## LDHB L-lactate dehydrogenase in Equus caballus [A0A3Q2LJK9]

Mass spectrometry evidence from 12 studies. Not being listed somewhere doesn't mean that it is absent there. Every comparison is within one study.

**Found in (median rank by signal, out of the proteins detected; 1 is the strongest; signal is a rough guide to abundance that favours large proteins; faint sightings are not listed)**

  left ventricle  no. 30 of 3600 (2 studies, 16 to 45)
  left atrium  no. 31 of 3100 (3 studies, 24 to 46)
  right ventricle  no. 39 of 4600 (1 study)
  right atrium  no. 39 of 3900 (2 studies, 31 to 47)
  endometrium  no. 46 of 2000 (1 study)
  articular cartilage  no. 73 of 3000 (1 study)
  common digital extensor tendon  no. 150 of 3800 (1 study)
  superficial digital flexor tendon  no. 160 of 4600 (1 study)
  deep digital flexor tendon  no. 160 of 3900 (1 study)
  yolk sac fluid  no. 67 of 660 (1 study)
  dental pulp  no. 100 of 880 (1 study)
  seminal plasma  no. 85 of 550 (1 study)
  myofibroblasts  no. 270 of 3200 (1 study)
  uterine fluid  no. 190 of 360 (1 study)
  synovial fluid  no. 450 of 670 (1 study)

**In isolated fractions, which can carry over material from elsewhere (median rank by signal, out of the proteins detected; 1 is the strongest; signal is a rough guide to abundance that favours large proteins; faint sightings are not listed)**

  blood plasma, depleted of abundant proteins  no. 170 of 930 (1 study)